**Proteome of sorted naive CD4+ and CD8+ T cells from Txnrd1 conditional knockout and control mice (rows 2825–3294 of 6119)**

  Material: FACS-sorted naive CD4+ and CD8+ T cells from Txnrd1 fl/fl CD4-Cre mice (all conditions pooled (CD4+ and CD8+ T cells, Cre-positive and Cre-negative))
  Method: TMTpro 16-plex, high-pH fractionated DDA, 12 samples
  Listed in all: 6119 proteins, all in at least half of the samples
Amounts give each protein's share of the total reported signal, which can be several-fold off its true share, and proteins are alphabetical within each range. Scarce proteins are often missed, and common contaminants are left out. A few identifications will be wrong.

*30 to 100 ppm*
  9930111J21Rik1
  Aacs
  Aars2
  Abcd1
  Abhd16a
  Abi1
  Abitram
  Abraxas2
  Acad10
  Acot13
  Adpgk
  Adss1
  Afg3l1
  Ago1
  Agpat1
  Akap12
  Akap8l
  Akna
  Alg2
  Anapc4
  Anapc7
  Ankrd17
  Ap1s1
  Ap3s1
  Arap1
  Arf4
  Arhgap15
  Arid4b
  Armc8
  Arpp21
  As3mt
  Ate1
  Atf7ip
  Atg3
  Atg5
  Atg7
  Atp11b
  Atp11c
  Atp1b1
  Atp5me
  Atpaf1
  Atxn2
  B4galnt1
  Bacc1
  Bag1
  Bag5
  Bcap29
  Bcl7c
  Bicd2
  Bpnt2
  Brd8
  Brox
  Cblb
  Cbx1
  Cbx4
  Ccdc127
  Ccdc25
  Ccnh
  Cd2bp2
  Cd3e
  Cd44
  Cd6
  Cdc27
  Cdc34
  Cdipt
  Cep43
  Cfap20
  Chchd2
  Chtf18
  Ciao1
  Ciao2b
  Ciz1
  Ckap4
  Cks1b
  Clec2d
  Clic4
  Clns1a
  Clpb
  Clptm1l
  Clybl
  Cnot11
  Coa7
  Cog5
  Copz1
  Cox6a1
  Cpsf4
  Crot
  Csnk1g1
  Csprs
  Ctc1
  Cwc25
  Cwf19l2
  Cxxc1
  Cyb5a
  Cyb5r1
  Daxx
  Dcp1a
  Dcp2
  Ddt
  Ddx31
  Dhcr24
  Dhcr7
  Dlg3
  Dlgap4
  Dlgap5
  Dnajc10
  Dnttip1
  Dpy30
  Drap1
  Dus3l
  Dync1li2
  Dynll1
  Dynlrb1
  Eif2ak2
  Eif2b4
  Emc8
  Epsti1
  Ercc6l
  Erlin1
  Exoc2
  Exosc2
  Exosc5
  Exosc7
  Fam114a2
  Fam98a
  Fanci
  Fcho1
  Fhl3
  Fkbp2
  Fli1
  Flot1
  Fnbp4
  Foxo1
  Foxred1
  Fsaf1
  Fundc2
  Fyttd1
  Gaa
  Gabarapl2
  Gabpb1
  Gale
  Ggh
  Ggps1
  Gimap5/Gimap3
  Gins3
  Glb1
  Gm2a
  Gnl1
  Gosr1
  Gosr2
  Gpaa1
  Gpn1
  Gsdmd
  Gsk3a
  Gsk3b
  Gstm1/Gstm3
  Gstt2
  Gtf3c4
  H6pd
  Hacl1
  Haus7
  Hdac4
  Heatr5b
  Hectd3
  Helz2
  Hexim1
  Hint1
  Hk2
  Hmmr
  Htt
  Ifi35
  Igbp1
  Ikbkg
  Imp3
  Imp4
  Ints11
  Ints12
  Ints2
  Ints8
  Irf2bpl
  Isoc2a
  Itga6
  Itgae
  Itprip
  Jpt1
  Jup
  Kat6a
  Khdc4
  Kif20a
  Kif21b
  Kmt2b
  Kntc1
  Lactb2
  Lamp1
  Lamtor2
  Larp4
  Lef1
  Leo1
  Lin7c
  Lonp2
  Lpcat3
  Lsm12
  Lsm14b
  Lsm6
  Ltn1
  Maea
  Map2k6
  Map3k7
  Mapk14
  Mapk3
  Mapkapk2
  Mcu
  Meaf6
  Mettl26
  Mios
  Mkln1
  Mlh1
  Mov10
  Mpp7
  Mrpl11
  Mrpl13
  Mrpl16
  Mrpl22
  Mrpl24
  Mrpl38
  Mrpl40
  Mrpl41
  Mrpl43
  Mrpl44
  Mrpl47
  Mrpl54
  Mrps10
  Mrps11
  Mrps16
  Mrps22
  Mrps24
  Mrps28
  Mrps31
  Mrps34
  Mrrf
  Mta3
  Mthfd2
  Mthfs
  Mtmr3
  Mtor
  Mvp
  Mycbp2
  Myl12b/Myl9
  Naca
  Nacc1
  Nanp
  Nbeal2
  Ncaph2
  Nck1
  Ncln
  Ncoa2
  Ndrg3
  Ndufa1
  Ndufa3
  Ndufa5
  Ndufb11
  Necap2
  Nedd4l
  Nelfe
  Nfatc2ip
  Nfrkb
  Nfyb
  Nip7
  Nmd3
  Nob1
  Nop16
  Nptn
  Nras/Hras
  Nsdhl
  Nsmce1
  Nsmce3
  Nsrp1
  Nsun5
  Nt5dc1
  Nubp2
  Nudt14
  Nudt16l1
  Nup42
  Orc5
  Osbpl9
  Otud4
  Pacsin1
  Paip1
  Pals2
  Pan2
  Paox
  Parn
  Parvg
  Paxip1
  Pcyt2
  Pdlim5
  Pdpr
  Pea15
  Pef1
  Pfdn5
  Pfdn6
  Pgm2l1
  Phf8
  Pias1
  Pigk
  Pithd1
  Plbd1
  Plbd2
  Plekha2
  Pofut1
  Polr1c
  Polr1e
  Polr2j
  Pom121
  Pon2
  Ppig
  Ppih
  Ppp1r2
  Ppp1r9b
  Ppp2r5c
  Ppp4r3b
  Pptc7
  Prkaca
  Prmt3
  Prpf18
  Prr12
  Psap
  Ptgr3
  Ptprf
  Pus7
  Pxn
  Pycard
  Q6PIU9 (Uncharacterized protein FLJ45252 homolog)
  Q91WE4 (UPF0729 protein C18orf32 homolog)
  Rab21
  Rab22a
  Rab3gap1
  Rac1/Rac3
  Ralgapa1
  Ramac
  Rap1a
  Rasa1
  Rbck1
  Rbm12b2
  Rbm4
  Rbpj
  Rbsn
  Rdh11
  Recql
  Reep5
  Reps1
  Rgs14
  Rgs19
  Rheb
  Rhot1
  Ric8a
  Rmc1
  Rmdn3
  Rnaseh2c
  Rnpc3
  rp9
  Rpe
  Rptor
  Rtn3
  Rwdd4
  S2bpcox16
  Saal1
  Samd1
  Sap130
  Scamp2
  Scarb2
  Scrib
  Scyl2
  Sdr39u1
  Setd7
  Setx
  Sfswap
  Sfxn2
  Sgta
  Sipa1
  Sirt1
  Slfn5
  Slfn9
  Smad2
  Smad4
  Smg1
  Snf8
  Spag9
  Spart
  Spc25
  Spg7
  Spin1
  Spout1
  Sptlc2
  Sra1
  Srfbp1
  Srp14
  Srp9
  Stat2
  Stk17b
  Stx4
  Stxbp3
  Synj1
  Synrg
  Sytl1
  Tacc3
  Taco1
  Taf1
  Taf10
  Taf2
  Tamm41
  Tbc1d5
  Tbcel
  Tent4b
  Terf1
  Thada
  Timm8a1
  Timm8b
  Tk1
  Tm9sf4
  Tmem11
  Tnfaip8
  Tpp1
  Trappc11
  Trappc12
  Trappc8
  Trim34a/Trim34b
  Trim56
  Trip13
  Trmt1l
  Ttc14
  Ttc27
  Ttf2
  Tubb2b
  Tubb3
  Tyw1
  Uba5
  Ube2o
  Ube2z
  Ube4a
  Ubqln2
  Uimc1
  Uqcc2
  Uqcrh
  Utp23
  Vars2
  Vps26a
  Vps28
  Vps39
  Washc4
  Wdr44
  Wdr48
  Wdr6
  Wipf1
  Ythdc2
  Ythdf1
  Zbtb1
  Zfp292
  Zfp384
  Zfp62
  Zfx
  Zmat2
  Znf280d
  Znf622
  Znf800
  Znfx1
  Znhit6
  Zw10
  Zwilch
  Zwint